**Gallus gallus PODXL – Podocalyxin**

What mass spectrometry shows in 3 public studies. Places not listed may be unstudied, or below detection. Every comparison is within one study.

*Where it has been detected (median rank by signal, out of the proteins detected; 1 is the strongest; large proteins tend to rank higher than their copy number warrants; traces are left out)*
midbrain  #2600 of 5800 (1 study)
liver  #3600 of 5300 (1 study)

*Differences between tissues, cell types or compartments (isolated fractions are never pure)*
migrasomes (collagen) vs cell body, in Gallus gallus embryo cells: 3.5× higher (n=3)